CD630_18140 – Phosphoglycerate mutase in Clostridioides difficile [Q187C3]

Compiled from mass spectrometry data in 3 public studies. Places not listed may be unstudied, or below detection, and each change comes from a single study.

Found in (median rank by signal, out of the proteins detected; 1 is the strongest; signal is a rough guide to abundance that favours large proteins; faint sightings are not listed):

• cultured cells (Clostridioides difficile with Agathobacter rectalis)  rank 710 of 1700 (1 study)
• cultured cells  rank 750 of 1600 (3 studies, 380 to 990)

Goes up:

• co-culture with Agathobacter rectalis vs mono-culture [Clostridioides difficile 630 grown anaerobically in mGAM medium]: 1.6x (n=4)